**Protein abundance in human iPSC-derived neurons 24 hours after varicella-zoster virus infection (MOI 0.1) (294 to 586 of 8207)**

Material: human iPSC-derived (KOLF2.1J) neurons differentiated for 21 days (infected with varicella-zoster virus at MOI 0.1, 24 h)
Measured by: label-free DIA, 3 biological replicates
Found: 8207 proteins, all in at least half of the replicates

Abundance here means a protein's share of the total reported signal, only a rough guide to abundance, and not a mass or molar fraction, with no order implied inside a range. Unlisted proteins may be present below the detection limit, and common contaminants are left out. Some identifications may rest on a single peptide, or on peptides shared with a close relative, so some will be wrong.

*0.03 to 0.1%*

ACAT1
ACTC1/ACTA2/ACTA1/…
ACTN4
ACTR1A
ACTR3
ADD1
ADH5
AHCY
AKR1C2/AKR1C1
ALCAM
ALDH1A2/ALDH2
ALDH7A1
ANK2
AP1B1/AP2B1
AP2A2/AP2A1
AP2M1
AP2S1
APEX1
ARL3
ARL6IP5
ARL8A
ARPC1A
ARPC2
ARPC3
ATP5ME
ATP6V0A1
ATP6V0D1
ATP6V1E1
BLMH
C1QBP
CAPZB
CARS1
CIRBP
CMPK1
COPA
COX7A2
CRABP2
CTSB
CYCS
DBN1
DDAH1
DDOST
DHX9
DLST
DNM1L
DYNLL1/DYNLL2
EIF4A2
ELAVL2
ESD
ETFA
FAU
FDPS
FH
FKBP3
GANAB
GARS1
GDAP1L1
GLO1
GLOD4
GLRX3
GLUD1/GLUD2
GNAI2
GNAQ
GOT1
GPC2
HACD3
HAGH
HMGA1
HMGB1/HMGB1P1
HNRNPDL
HNRNPL
HNRNPUL2
HP1BP3
HSD17B10
HSPA12A
ILF2
IMPA1
IPO5
ISYNA1
KHDRBS1
LASP1
LMNB1
MAP6
MSN
MTCH2
MYEF2
MYH10/MYH14
NANS
NCL
NME1
OLA1
OTUB1
OXCT1
PABPC1/PABPC1L
PAFAH1B2
PDHA1/PDHA2
PGLS
PGM2L1
POTEI/POTEJ/POTEF/…
PPA1
PPP1CA/PPP1CB/PPP1CC
PRMT1
PRXL2A
PSMA1
PSMA6
PSMA7
PSMB2
PSMB6
PSMB7
PSMC1
PSMC3
PSMD2
PTPA
RAB3A
RAP1B/RAP1A
RPL10A
RPL11
RPL12
RPL15
RPL18
RPL18A
RPL21
RPL22
RPL23
RPL23A
RPL26/RPL26L1
RPL27
RPL3
RPL30
RPL31
RPL32
RPL7A
RPL8
RPL9
RPLP0
RPN1
RPS11
RPS13
RPS15A
RPS23
RPS25
RPS28
RPS3A
RPS4X/RPS4Y2
RPS5
RPSA
RTN3
SAR1B
SEPTIN5
SEPTIN6
SET/SETSIP
SLC25A11
SLC3A2
SNRPD3
SNRPE
SPTAN1
SPTBN1
SRP14
SRSF2
SRSF4/SRSF6
SRSF7
ST13P5/ST13
SUB1
SUCLA2
SYNCRIP
SYP
TBCB
TMEM35A
TRAP1
TRIM2
TXN
TXNL1
UBE2V1
UBE2V2
USP14
VAPA
VPS35
WARS1
XRCC6

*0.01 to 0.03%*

AASDHPPT
ACADM
ACP1
AHSA1
ALMS1
ALYREF
ANXA5
ATAT1
ATP2B1/ATP2B4
ATP6V1C1
ATP8A1
BCAT1
CADM3
CAMK2B
CKAP4
CLASP2
CNN3
CNTFR
CORO1A
COX4I1
CPE
CPNE1
CTBP1/CTBP2
CTNND2
CTTN
DARS1
DDAH2
DDX17
DYNC1LI1
ECHS1
ELAVL1
ENOPH1
FABP3
FARSB
FN3K
GET3
GNAS
HINT1
HMGB3
HNRNPAB
HNRNPH3
HSDL1
HSP90AB4P
HSPH1
MAP4
MARS1
MT-ATP6
NACA
NAGK
NCDN
NDUFA13
NECAP1
NES
NNT
NRAS/HRAS
NSDHL
NUTF2
PAK2
PCMT1
PDHB
PPP1R7
PRPS1L1/PRPS2/PRPS1
PSAT1
PSMB4
PSMC2
PSMC4
PSMC5
PSMC6
PSMD11
RAB18
RAB6B
RALY
RARS1
RNH1
RPL10L/RPL10
RPL13AP3/RPL13A
RPL17
RPL24
RPL35
RPL35A
RPL38
RPS20
RPS24
RPS26P11/RPS26
RPS27L/RPS27
RPS6
RUVBL2
SEPTIN2
SFXN3
SHMT2
SLC25A12
SLC25A24
SNAP91
SNCA
SNRNP70
SNRPD2
SOD1
SSB
SSR4
STX1B
TALDO1
TARDBP
TMED10
TMED9
TMOD2
TOMM22
TOMM40
TRA2B
TRIM28
U2AF2
UBE2M
VPS26A
YARS1
YBX1/YBX3/YBX2